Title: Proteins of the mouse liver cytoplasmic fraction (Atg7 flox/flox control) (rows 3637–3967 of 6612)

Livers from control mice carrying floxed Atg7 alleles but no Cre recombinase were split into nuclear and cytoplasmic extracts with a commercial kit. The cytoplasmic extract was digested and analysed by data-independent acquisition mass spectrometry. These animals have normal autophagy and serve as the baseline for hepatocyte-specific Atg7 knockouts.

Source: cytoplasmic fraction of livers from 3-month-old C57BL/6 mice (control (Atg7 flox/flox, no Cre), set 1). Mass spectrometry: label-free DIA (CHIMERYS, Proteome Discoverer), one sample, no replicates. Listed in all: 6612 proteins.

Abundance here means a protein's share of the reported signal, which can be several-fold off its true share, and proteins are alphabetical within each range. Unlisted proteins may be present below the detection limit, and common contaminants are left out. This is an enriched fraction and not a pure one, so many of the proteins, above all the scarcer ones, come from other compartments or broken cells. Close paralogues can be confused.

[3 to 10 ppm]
- L-aminoadipate-semialdehyde dehydrogenase-phosphopantetheinyl transferase (Aasdhppt) — annotated in: cytoplasm and cytosol
- ATP-binding cassette sub-family C member 4 (Abcc4) — annotated in: basolateral cell membrane and apical cell membrane
- (Lyso)-N-acylphosphatidylethanolamine lipase (Abhd4)
- Actin-like protein 6A (Actl6a) — annotated in: nucleus
- Actin-related protein 10 (Actr10) — annotated in: cytoplasm and cytoskeleton
- Adiponectin (Adipoq) — annotated in: secreted
- ADP-ribosylhydrolase ARH1 (Adprh)
- ATPase family gene 2 protein homolog A (Afg2a) — annotated in: cytoplasm and mitochondrion
- Alkyldihydroxyacetonephosphate synthase, peroxisomal (Agps) — annotated in: peroxisome
- Activator of 90 kDa heat shock protein ATPase homolog 2 (Ahsa2)
- A-kinase anchor protein 9 (Akap9) — annotated in: Golgi and cytoplasm
- Dol-P-Man:Man(5)GlcNAc(2)-PP-Dol alpha-1,3-mannosyltransferase (Alg3) — annotated in: endoplasmic reticulum
- Dolichyl pyrophosphate Glc1Man9GlcNAc2 alpha-1,3-glucosyltransferase (Alg8) — annotated in: endoplasmic reticulum
- Alkaline phosphatase, tissue-nonspecific isozyme (Alpl) — annotated in: cell membrane and extracellular vesicle membrane
- Anoctamin-10 (Ano10) — annotated in: cell membrane
- Amyloid beta A4 precursor protein-binding family B member 1-interacting protein (Apbb1ip) — annotated in: cell membrane and cell projection
- Rho GTPase-activating protein 35 (Arhgap35) — annotated in: cytoplasm and cytoskeleton
- Rho guanine nucleotide exchange factor 10-like protein (Arhgef10l) — annotated in: cytoplasm
- Armadillo repeat-containing protein 10 (Armc10) — annotated in: endoplasmic reticulum and mitochondrion
- Armadillo repeat-containing protein 8 (Armc8) — annotated in: nucleus and cytoplasm
- Arpin (Arpin) — annotated in: cell projection and lamellipodium
- Arf-GAP with SH3 domain, ANK repeat and PH domain-containing protein 2 (Asap2) — annotated in: cytoplasm and Golgi
- Plasma membrane calcium-transporting ATPase 4 (Atp2b4) — annotated in: membrane and cell projection
- Calcium-transporting ATPase type 2C member 1 (Atp2c1) — annotated in: Golgi
- Probable phospholipid-transporting ATPase IIA (Atp9a) — annotated in: early endosome membrane and recycling endosome membrane
- ATP synthase mitochondrial F1 complex assembly factor 1 (Atpaf1) — annotated in: mitochondrion
- Galactosylgalactosylxylosylprotein 3-beta-glucuronosyltransferase 3 (B3gat3) — annotated in: Golgi
- Beta-1,4 N-acetylgalactosaminyltransferase 1 (B4galnt1) — annotated in: Golgi
- Bcl2-associated agonist of cell death (Bad) — annotated in: mitochondrion and cytoplasm
- BAG family molecular chaperone regulator 1 (Bag1) — annotated in: nucleus and cytoplasm
- Bcl-2 homologous antagonist/killer (Bak1) — annotated in: mitochondrion
- Pre-mRNA-splicing factor SPF27 (Bcas2) — annotated in: nucleus and nucleolus
- Branched-chain alpha-ketoacid dehydrogenase kinase (Bckdk) — annotated in: mitochondrion
- Bcl-2-like protein 1 (Bcl2l1) — annotated in: mitochondrion and nucleus
- Beclin-1 (Becn1) — annotated in: cytoplasm and Golgi
- Bridging integrator 2 (Bin2) — annotated in: cytoplasm and cell projection
- Bridge-like lipid transfer protein family member 3B (Bltp3b) — annotated in: cytoplasm and cytosol
- Ribosome biogenesis protein BOP1 (Bop1) — annotated in: nucleus and nucleolus
- Protein BUD31 homolog (Bud31) — annotated in: nucleus
- Complement component C8 beta chain (C8b) — annotated in: secreted and target cell membrane
- Cell adhesion molecule 1 (Cadm1) — annotated in: cell membrane and synaptic cell membrane
- Macrophage-capping protein (Capg) — annotated in: nucleus and cytoplasm
- Carnosine N-methyltransferase (Carnmt1) — annotated in: cytoplasm and cytosol
- Caspase-1 (Casp1) — annotated in: cytoplasm and cell membrane
- Coiled-coil domain-containing protein 127 (Ccdc127)
- Coiled-coil domain-containing protein 9 (Ccdc9)
- Cdc42 effector protein 1 (Cdc42ep1) — annotated in: endomembrane system and cytoplasm
- Cdc42 effector protein 4 (Cdc42ep4) — annotated in: endomembrane system and cytoplasm
- Cell division cycle 5-like protein (Cdc5l) — annotated in: nucleus and cytoplasm
- Cyclin-dependent kinase 9 (Cdk9) — annotated in: nucleus and cytoplasm
- Threonylcarbamoyladenosine tRNA methylthiotransferase (Cdkal1) — annotated in: endoplasmic reticulum
- Charged multivesicular body protein 6 (Chmp6) — annotated in: endomembrane system and endosome membrane
- Beta-chimaerin (Chn2) — annotated in: membrane
- Cholinephosphotransferase 1 (Chpt1) — annotated in: Golgi
- Anamorsin (Ciapin1) — annotated in: cytoplasm and nucleus
- CLIP-associating protein 1 (Clasp1) — annotated in: cytoplasm and cytoskeleton
- CCR4-NOT transcription complex subunit 3 (Cnot3) — annotated in: nucleus and cytoplasm
- Conserved oligomeric Golgi complex subunit 8 (Cog8) — annotated in: Golgi
- Catechol O-methyltransferase domain-containing protein 1 (Comtd1) — annotated in: membrane
- Coatomer subunit zeta-2 (Copz2) — annotated in: cytoplasm and cytosol
- Coenzyme Q-binding protein COQ10 homolog B, mitochondrial (Coq10b) — annotated in: mitochondrion
- Cytochrome c oxidase assembly protein COX19 (Cox19) — annotated in: cytoplasm and cytosol
- Cytochrome c oxidase subunit 7A2-like, mitochondrial (Cox7a2l) — annotated in: mitochondrion
- Cytoplasmic polyadenylation element-binding protein 4 (Cpeb4) — annotated in: cytoplasm and cell projection
- Carboxypeptidase N catalytic chain (Cpn1) — annotated in: secreted and extracellular space
- Cytokine receptor-like factor 3 (Crlf3) — annotated in: cytoplasm
- Cystatin-C (Cst3) — annotated in: secreted
- C-terminal-binding protein 2 (Ctbp2) — annotated in: nucleus and synapse
- RNA polymerase II subunit A C-terminal domain phosphatase (Ctdp1) — annotated in: nucleus and cytoplasm
- Cytochrome P450 26A1 (Cyp26a1) — annotated in: endoplasmic reticulum and microsome membrane
- Cytochrome P450 2C38 (Cyp2c38) — annotated in: endoplasmic reticulum and microsome membrane
- Diacylglycerol lipase-beta (Daglb) — annotated in: cell membrane
- Lariat debranching enzyme (Dbr1) — annotated in: nucleus
- Dynactin subunit 3 (Dctn3) — annotated in: cytoplasm and cytoskeleton
- Diacylglycerol O-acyltransferase 2 (Dgat2) — annotated in: endoplasmic reticulum and lipid droplet
- DnaJ homolog subfamily B member 14 (Dnajb14) — annotated in: endoplasmic reticulum and nucleus
- DnaJ homolog subfamily B member 2 (Dnajb2) — annotated in: cytoplasm and nucleus
- DnaJ homolog subfamily C member 10 (Dnajc10) — annotated in: endoplasmic reticulum
- DnaJ homolog subfamily C member 5 (Dnajc5) — annotated in: cytoplasm and cytosol
- Dedicator of cytokinesis protein 4 (Dock4) — annotated in: cell membrane and cytoplasm
- Dedicator of cytokinesis protein 9 (Dock9) — annotated in: endomembrane system
- Diphthine methyl ester synthase (Dph5)
- Dr1-associated corepressor (Drap1) — annotated in: nucleus
- Dystonin (Dst) — annotated in: cytoplasm and cytoskeleton
- EGF-containing fibulin-like extracellular matrix protein 1 (Efemp1) — annotated in: secreted and extracellular space
- Ephrin-B1 (Efnb1) — annotated in: cell membrane and membrane raft
- EARP and GARP complex-interacting protein 1 (Eipr1) — annotated in: Golgi
- ELMO domain-containing protein 2 (Elmod2)
- Cytosolic endo-beta-N-acetylglucosaminidase (Engase) — annotated in: cytoplasm and cytosol
- Beta-enolase (Eno3) — annotated in: cytoplasm
- Exocyst complex component 3 (Exoc3) — annotated in: cytoplasm and perinuclear region
- Exocyst complex component 6 (Exoc6) — annotated in: cytoplasm and perinuclear region
- Exosome complex exonuclease RRP42 (Exosc7) — annotated in: nucleus and nucleolus
- Exosome complex component RRP43 (Exosc8) — annotated in: cytoplasm and nucleus
- Protein FAM50A (Fam50a) — annotated in: nucleus
- Protein FAM83H (Fam83h) — annotated in: cytoplasm and cytoskeleton
- Tumor necrosis factor receptor superfamily member 6 (Fas) — annotated in: cell membrane and membrane raft
- Fibulin-1 (Fbln1) — annotated in: secreted and extracellular space
- F-box only protein 21 (Fbxo21)
- Filamin-C (Flnc) — annotated in: cytoplasm and membrane
- Focadhesin (Focad) — annotated in: cell junction and focal adhesion
- FAD-dependent oxidoreductase domain-containing protein 1 (Foxred1) — annotated in: mitochondrion
- Protein FRA10AC1 homolog (Fra10ac1) — annotated in: nucleus
- Protein FRG1 (Frg1) — annotated in: nucleus and cajal body
- Guanylate-binding protein 1 (Gbp1) — annotated in: cytoplasmic vesicle membrane and Golgi
- Ganglioside-induced differentiation-associated protein 2 (Gdap2)
- Glycerophosphodiester phosphodiesterase 1 (Gde1) — annotated in: cell membrane and cytoplasmic vesicle membrane
- Gem-associated protein 5 (Gemin5) — annotated in: nucleus and nucleoplasm
- Gamma-glutamyl hydrolase (Ggh) — annotated in: secreted and extracellular space
- Alpha-galactosidase A (Gla) — annotated in: lysosome
- Golgi SNAP receptor complex member 1 (Gosr1) — annotated in: Golgi
- Glypican-4 (Gpc4) — annotated in: cell membrane and secreted
- Integral membrane protein GPR180 (Gpr180) — annotated in: membrane
- Beta-adrenergic receptor kinase 1 (Grk2) — annotated in: cytoplasm and cell membrane
- H-2 class I histocompatibility antigen, Q7 alpha chain (H2-Q7) — annotated in: membrane
- Intracellular hyaluronan-binding protein 4 (Habp4) — annotated in: nucleus and cytoplasm
- Hepcidin-2 (Hamp2) — annotated in: secreted
- Histone acetyltransferase type B catalytic subunit (Hat1) — annotated in: nucleus and mitochondrion
- Hematopoietic lineage cell-specific protein (Hcls1) — annotated in: mitochondrion
- Histone deacetylase 1 (Hdac1) — annotated in: nucleus
- Heat shock 70 kDa protein 12A (Hspa12a) — annotated in: cytoplasm and nucleus
- Interferon-related developmental regulator 2 (Ifrd2)
- Insulin-like growth factor-binding protein 2 (Igfbp2) — annotated in: secreted
- Insulin-like growth factor-binding protein 4 (Igfbp4) — annotated in: secreted
- Immunoglobulin kappa chain variable 6-17 (Igkv6-17)
- NF-kappa-B essential modulator (Ikbkg) — annotated in: cytoplasm and nucleus
- Phosphatidylinositide phosphatase SAC2 (Inpp5f) — annotated in: membrane and clathrin-coated pit
- Importin-8 (Ipo8) — annotated in: cytoplasm and nucleus
- Iron-sulfur cluster assembly 1 homolog, mitochondrial (Isca1) — annotated in: mitochondrion
- Jupiter microtubule associated homolog 2 (Jpt2) — annotated in: cytoplasm and nucleus
- Kinesin light chain 1 (Klc1) — annotated in: cell projection and growth cone
- Kelch-like protein 25 (Klhl25)
- Keratin, type II cytoskeletal 7 (Krt7)
- Protein KTI12 homolog (Kti12)
- Hepatic triacylglycerol lipase (Lipc) — annotated in: secreted
- VIP36-like protein (Lman2l) — annotated in: endoplasmic reticulum and Golgi
- Phosphatidate phosphatase LPIN2 (Lpin2) — annotated in: nucleus and cytoplasm
- Lecithin retinol acyltransferase (Lrat) — annotated in: endoplasmic reticulum and rough endoplasmic reticulum
- Leucine-rich repeat-containing protein 58 (Lrrc58)
- Leucine-rich repeat flightless-interacting protein 2 (Lrrfip2)
- Cell growth-regulating nucleolar protein (Lyar) — annotated in: nucleus and nucleolus
- Protein LZIC (Lzic)
- Mannosyl-oligosaccharide 1,2-alpha-mannosidase IB (Man1a2) — annotated in: Golgi
- Microtubule-associated protein 1 light chain 3 beta (Map1lc3b) — annotated in: cytoplasmic vesicle and autophagosome membrane
- Mitogen-activated protein kinase kinase kinase 5 (Map3k5) — annotated in: cytoplasm and endoplasmic reticulum
- Mitogen-activated protein kinase 8 (Mapk8) — annotated in: cytoplasm and nucleus
- Microtubule-associated protein RP/EB family member 2 (Mapre2) — annotated in: cytoplasm and cytoskeleton
- Microtubule-associated protein RP/EB family member 3 (Mapre3) — annotated in: cytoplasm and cytoskeleton
- Hepatocyte growth factor receptor (Met) — annotated in: membrane
- Mitochondrial fission factor (Mff) — annotated in: mitochondrion and peroxisome
- Ubiquitin carboxyl-terminal hydrolase MINDY-2 (Mindy2)
- Target of rapamycin complex subunit LST8 (Mlst8) — annotated in: lysosome and cytoplasm
- Max-like protein X (Mlx) — annotated in: cytoplasm and nucleus
- Motile sperm domain-containing protein 1 (Mospd1) — annotated in: endoplasmic reticulum and Golgi
- Large ribosomal subunit protein mL43 (Mrpl43) — annotated in: mitochondrion
- Large ribosomal subunit protein mL63 (Mrpl57) — annotated in: mitochondrion
- Small ribosomal subunit protein bS16m (Mrps16) — annotated in: mitochondrion
- Small ribosomal subunit protein uS17m (Mrps17) — annotated in: mitochondrion
- Small ribosomal subunit protein mS33 (Mrps33) — annotated in: mitochondrion
- Translation initiation factor IF-3, mitochondrial (Mtif3) — annotated in: mitochondrion
- Myosin-11 (Myh11) — annotated in: melanosome and cytoplasm
- Unconventional myosin-Vb (Myo5b) — annotated in: cytoplasm
- N-alpha-acetyltransferase 16, NatA auxiliary subunit (Naa16)
- N-acetylated-alpha-linked acidic dipeptidase 2 (Naalad2) — annotated in: cell membrane
- Protein NDRG3 (Ndrg3)
- Adaptin ear-binding coat-associated protein 2 (Necap2) — annotated in: cytoplasmic vesicle and clathrin-coated vesicle membrane
- Nectin-2 (Nectin2) — annotated in: cell membrane
- Nuclear factor 1 A-type (Nfia) — annotated in: nucleus
- Nuclear factor 1 C-type (Nfic) — annotated in: nucleus
- Neutrophilic granule protein (Ngp) — annotated in: secreted and cytoplasmic granule
- Nucleolar protein 16 (Nop16) — annotated in: nucleus and nucleolus
- Nuclear receptor-binding protein 2 (Nrbp2) — annotated in: cytoplasm
- Cytosolic Fe-S cluster assembly factor NUBP2 (Nubp2) — annotated in: nucleus and cytoplasm
- Cleavage and polyadenylation specificity factor subunit 5 (Nudt21) — annotated in: nucleus and cytoplasm
- Diphosphoinositol polyphosphate phosphohydrolase 1 (Nudt3) — annotated in: cytoplasm and nucleus
- FMR1-interacting protein NUFIP2 (Nufip2) — annotated in: nucleus and cytoplasm
- Nuclear pore complex protein Nup214 (Nup214) — annotated in: nucleus and nuclear pore complex
- Nuclear pore complex protein Nup93 (Nup93) — annotated in: nucleus and nuclear pore complex
- Nuclear pore complex protein Nup98-Nup96 (Nup98) — annotated in: nucleus and nuclear pore complex
- Protein O-GlcNAcase (Oga) — annotated in: cytoplasm and nucleus
- Ig heavy chain V region 102 (P01750)
- Ig heavy chain V region AC38 205.12 (P06330)
- P2X purinoceptor 4 (P2rx4) — annotated in: cell membrane and lysosome
- Polyadenylate-binding protein 2 (Pabpn1) — annotated in: cytoplasm and nucleus
- RNA polymerase II-associated factor 1 homolog (Paf1) — annotated in: nucleus
- Poly(A) polymerase alpha (Papola) — annotated in: nucleus
- Poly(A)-specific ribonuclease PARN (Parn) — annotated in: nucleus and cytoplasm
- PRKC apoptosis WT1 regulator protein (Pawr) — annotated in: cytoplasm and nucleus
- cGMP-dependent 3',5'-cyclic phosphodiesterase (Pde2a) — annotated in: cytoplasm and mitochondrion
- 3',5'-cyclic-AMP phosphodiesterase 4C (Pde4c) — annotated in: cell projection and cilium
- Sister chromatid cohesion protein PDS5 homolog A (Pds5a) — annotated in: nucleus
- Pescadillo homolog (Pes1) — annotated in: nucleus and nucleolus
- Peroxisomal membrane protein PEX13 (Pex13) — annotated in: peroxisome
- 6-phosphofructo-2-kinase/fructose-2,6-bisphosphatase 4 (Pfkfb4)
- ATP-dependent 6-phosphofructokinase, platelet type (Pfkp) — annotated in: cytoplasm
- Phosphatase and actin regulator 4 (Phactr4) — annotated in: cytoplasm and cell projection
- Phosphatidylinositol 4-kinase beta (Pi4kb) — annotated in: endomembrane system and mitochondrion
- GPI ethanolamine phosphate transferase 1 (Pign) — annotated in: endoplasmic reticulum
- Type 1 phosphatidylinositol 4,5-bisphosphate 4-phosphatase (Pip4p1) — annotated in: late endosome membrane and lysosome
- Serine/threonine-protein kinase N1 (Pkn1) — annotated in: cytoplasm and nucleus
- Phospholipase A1 member A (Pla1a) — annotated in: secreted
- Pleckstrin homology domain-containing family F member 2 (Plekhf2) — annotated in: early endosome membrane and endoplasmic reticulum
- Pleckstrin homology domain-containing family O member 2 (Plekho2)
- Patatin-like phospholipase domain-containing protein 6 (Pnpla6) — annotated in: endoplasmic reticulum
- Protein O-glucosyltransferase 1 (Poglut1) — annotated in: endoplasmic reticulum
- DNA-directed RNA polymerases I and III subunit RPAC1 (Polr1c) — annotated in: nucleus and cytoplasm
- DNA-directed RNA polymerases I, II, and III subunit RPABC3 (Polr2h) — annotated in: nucleus and nucleolus
- Phosphopantothenoylcysteine decarboxylase (Ppcdc)
- Peptidyl-prolyl cis-trans isomerase G (Ppig) — annotated in: nucleus
- Protein phosphatase 1 regulatory subunit 3B (Ppp1r3b)
- Protein kinase C alpha type (Prkca) — annotated in: cytoplasm and cell membrane
- Mitochondrial ribonuclease P catalytic subunit (Prorp) — annotated in: mitochondrion
- Pre-mRNA-splicing factor 38B (Prpf38b) — annotated in: nucleus
- U4/U6 small nuclear ribonucleoprotein Prp4 (Prpf4) — annotated in: nucleus
- Protein PRRC2B (Prrc2b)
- Pentatricopeptide repeat-containing protein 2, mitochondrial (Ptcd2) — annotated in: mitochondrion
- Prostacyclin synthase (Ptgis) — annotated in: endoplasmic reticulum
- Tyrosine-protein phosphatase non-receptor type 12 (Ptpn12) — annotated in: cytoplasm and cell junction
- Tyrosine-protein phosphatase non-receptor type 3 (Ptpn3) — annotated in: cell membrane and cytoplasm
- Receptor-type tyrosine-protein phosphatase kappa (Ptprk) — annotated in: membrane
- tRNA pseudouridine synthase Pus10 (Pus10) — annotated in: nucleus and cytoplasm
- Glycogen phosphorylase, muscle form (Pygm)
- Protein C3orf33 homolog (Q8BN57) — annotated in: membrane
- Rab-like protein 3 (Rabl3)
- Rab-like protein 6 (Rabl6) — annotated in: nucleus and cytoplasm
- RNA-binding protein Raly (Raly) — annotated in: nucleus
- Ribonucleoprotein PTB-binding 1 (Raver1) — annotated in: nucleus and cytoplasm
- Reticulocalbin-3 (Rcn3) — annotated in: endoplasmic reticulum
- Rho-related GTP-binding protein RhoG (Rhog) — annotated in: cell membrane
- Rhophilin-2 (Rhpn2) — annotated in: cytoplasm and perinuclear region
- Chaperone Ric-8A (Ric8a) — annotated in: cytoplasm and cell cortex
- Ras and Rab interactor 3 (Rin3) — annotated in: cytoplasm and cytoplasmic vesicle
- Ribosomal oxygenase 2 (Riox2) — annotated in: nucleus and nucleolus
- E3 ubiquitin-protein ligase RMND5A (Rmnd5a) — annotated in: nucleus and nucleoplasm
- E3 ubiquitin-protein ligase RNF13 (Rnf13) — annotated in: endoplasmic reticulum and late endosome membrane
- RING finger protein 214 (Rnf214)
- RING-box protein 2 (Rnf7) — annotated in: cytoplasm and nucleus
- Ribosomal protein S6 kinase alpha-1 (Rps6ka1) — annotated in: nucleus and cytoplasm
- RNA 3'-terminal phosphate cyclase (RtcA) — annotated in: nucleus and nucleoplasm
- Receptor-transporting protein 4 (Rtp4) — annotated in: membrane and cytoplasm
- Protein S100-A8 (S100a8) — annotated in: secreted and cytoplasm
- Serum amyloid A-4 protein (Saa4) — annotated in: secreted
- Protein SAAL1 (Saal1) — annotated in: nucleus
- Scaffold attachment factor B2 (Safb2) — annotated in: cytoplasm and nucleus
- U4/U6.U5 tri-snRNP-associated protein 1 (Sart1) — annotated in: nucleus
- Lathosterol oxidase (Sc5d) — annotated in: endoplasmic reticulum
- Protein-associating with the carboxyl-terminal domain of ezrin (Scyl3) — annotated in: cytoplasm and Golgi
- Syndecan-1 (Sdc1) — annotated in: membrane and secreted
- Selenoprotein S (Selenos) — annotated in: endoplasmic reticulum and cytoplasm
- Semaphorin-4G (Sema4g) — annotated in: cell membrane
- Splicing factor 3B subunit 6 (Sf3b6) — annotated in: nucleus
- Splicing factor, proline- and glutamine-rich (Sfpq) — annotated in: nucleus and cytoplasm
- Sphingosine-1-phosphate phosphatase 1 (Sgpp1) — annotated in: endoplasmic reticulum and cell membrane
- SH3 domain-binding glutamic acid-rich-like protein 2 (Sh3bgrl2) — annotated in: nucleus
- Leucine-rich repeat protein SHOC-2 (Shoc2) — annotated in: cytoplasm and nucleus
- Protein Shroom1 (Shroom1) — annotated in: cytoplasm and cytoskeleton
- Monocarboxylate transporter 2 (Slc16a7) — annotated in: cell membrane and cytoplasm
- Mitochondrial outer membrane protein SLC25A46 (Slc25a46) — annotated in: mitochondrion
- Zinc transporter 6 (Slc30a6) — annotated in: Golgi
- Zinc transporter 7 (Slc30a7) — annotated in: Golgi and cytoplasmic vesicle
- Adenosine 3'-phospho 5'-phosphosulfate transporter 1 (Slc35b2) — annotated in: Golgi
- Zinc transporter ZIP4 (Slc39a4) — annotated in: cell membrane and recycling endosome membrane
- Sodium- and chloride-dependent taurine transporter (Slc6a6) — annotated in: cell membrane
- Structural maintenance of chromosomes protein 3 (Smc3) — annotated in: nucleus and chromosome
- Alpha-synuclein (Snca) — annotated in: cytoplasm and membrane
- U5 small nuclear ribonucleoprotein 40 kDa protein (Snrnp40) — annotated in: nucleus
- SNW domain-containing protein 1 (Snw1) — annotated in: nucleus
- Son of sevenless homolog 1 (Sos1)
- Spastin (Spast) — annotated in: membrane and endoplasmic reticulum
- Steroid receptor RNA activator 1 (Sra1) — annotated in: nucleus and cytoplasm
- SRSF protein kinase 1 (Srpk1) — annotated in: cytoplasm and nucleus
- SRSF protein kinase 2 (Srpk2) — annotated in: cytoplasm and nucleus
- Serine/arginine-rich splicing factor 10 (Srsf10) — annotated in: nucleus
- RNA polymerase II subunit A C-terminal domain phosphatase SSU72 (Ssu72) — annotated in: nucleus and cytoplasm
- CMP-N-acetylneuraminate-beta-galactosamide-alpha-2,3-sialyltransferase 4 (St3gal4) — annotated in: Golgi
- Signal transducing adapter molecule 2 (Stam2) — annotated in: cytoplasm and early endosome membrane
- STAM-binding protein (Stambp) — annotated in: nucleus and membrane
- Striatin-interacting protein 1 (Strip1) — annotated in: cytoplasm
- E3 ubiquitin-protein ligase CHIP (Stub1) — annotated in: cytoplasm and nucleus
- Syntaxin-17 (Stx17) — annotated in: endoplasmic reticulum and smooth endoplasmic reticulum membrane
- Syntaxin-8 (Stx8) — annotated in: membrane
- Inactive C-alpha-formylglycine-generating enzyme 2 (Sumf2) — annotated in: endoplasmic reticulum
- Small ubiquitin-related modifier 2 (Sumo2) — annotated in: nucleus and pml body
- Tax1-binding protein 1 homolog (Tax1bp1) — annotated in: cytoplasm and mitochondrion
- TBC1 domain family member 13 (Tbc1d13) — annotated in: membrane and cytoplasm
- TBC1 domain family member 22A (Tbc1d22a)
- TBC1 domain family member 5 (Tbc1d5) — annotated in: endosome membrane and cytoplasmic vesicle
- Tuftelin-interacting protein 11 (Tfip11) — annotated in: cytoplasm and nucleus
- T-cell immunoglobulin and mucin domain-containing protein 4 (Timd4) — annotated in: membrane
- Transmembrane protein 115 (Tmem115) — annotated in: Golgi
- Transmembrane protein 160 (Tmem160) — annotated in: mitochondrion
- Transmembrane protein 177 (Tmem177) — annotated in: mitochondrion
- Protein O-mannosyl-transferase TMEM260 (Tmem260) — annotated in: endoplasmic reticulum
- Transmembrane protein 82 (Tmem82) — annotated in: membrane
- TATA element modulatory factor (Tmf1) — annotated in: cytoplasm and nucleus
- DNA topoisomerase 3-beta-1 (Top3b)
- Tumor protein D53 (Tpd52l1)
- Trafficking protein particle complex subunit 1 (Trappc1) — annotated in: Golgi and endoplasmic reticulum
- Trafficking protein particle complex subunit 2 (Trappc2) — annotated in: cytoplasm and perinuclear region
- TRIO and F-actin-binding protein (Triobp) — annotated in: nucleus and cytoplasm
- Cdc42-interacting protein 4 (Trip10) — annotated in: cytoplasm and cytoskeleton
- tRNA (guanine(27)-N(2))-dimethyltransferase (Trmt1l) — annotated in: nucleus and nucleolus
- tRNA (guanine(37)-N(1))-methyltransferase (Trmt5) — annotated in: mitochondrion and nucleus
- tRNA (adenine(58)-N(1))-methyltransferase non-catalytic subunit TRM6 (Trmt6) — annotated in: nucleus
- Tetratricopeptide repeat protein 1 (Ttc1)
- Thymidine phosphorylase (Tymp)
- Ubiquitin-conjugating enzyme E2 D1 (Ube2d1) — annotated in: cytoplasm
- NEDD8-conjugating enzyme UBE2F (Ube2f)
- Ubiquitin-like protein 4A (Ubl4a) — annotated in: cytoplasm and cytosol
- Ubiquitin-like protein 5 (Ubl5) — annotated in: cytoplasm and nucleus
- Ubiquitin-like domain-containing CTD phosphatase 1 (Ublcp1) — annotated in: nucleus
- E3 ubiquitin-protein ligase UBR3 (Ubr3) — annotated in: membrane
- Protein unc-119 homolog B (Unc119b) — annotated in: cell projection and cilium
- Vesicle transport protein USE1 (Use1) — annotated in: endoplasmic reticulum
- Ubiquitin carboxyl-terminal hydrolase 25 (Usp25) — annotated in: cytoplasm and nucleus
- Ubiquitin carboxyl-terminal hydrolase 8 (Usp8) — annotated in: cytoplasm and nucleus
- Vasodilator-stimulated phosphoprotein (Vasp) — annotated in: cytoplasm and cytoskeleton
- Spermatogenesis-defective protein 39 homolog (Vipas39) — annotated in: cytoplasm and cytoplasmic vesicle
- Vacuolar ATPase assembly protein VMA22 (Vma22) — annotated in: endosome and lysosome
- Vam6/Vps39-like protein (Vps39) — annotated in: cytoplasm and lysosome
- Syndetin (Vps50) — annotated in: recycling endosome and membrane
- Vacuolar protein sorting-associated protein 52 homolog (Vps52) — annotated in: Golgi and endosome membrane
- WD repeat-containing protein 48 (Wdr48) — annotated in: nucleus and cytoplasm
- WD and tetratricopeptide repeats protein 1 (Wdtc1)
- NEDD4-like E3 ubiquitin-protein ligase WWP1 (Wwp1) — annotated in: cytoplasm and cell membrane
- Exportin-4 (Xpo4) — annotated in: cytoplasm and nucleus
- Z-DNA-binding protein 1 (Zbp1) — annotated in: cytoplasm and nucleus
- Palmitoyltransferase ZDHHC6 (Zdhhc6) — annotated in: endoplasmic reticulum
- Cytoplasmic 60S subunit biogenesis factor ZNF622 (Znf622) — annotated in: cytoplasm and nucleus
- Zinc-regulated GTPase metalloprotein activator 1 (Zng1) — annotated in: nucleus
- Protein ZNRD2 (Znrd2) — annotated in: cytoplasm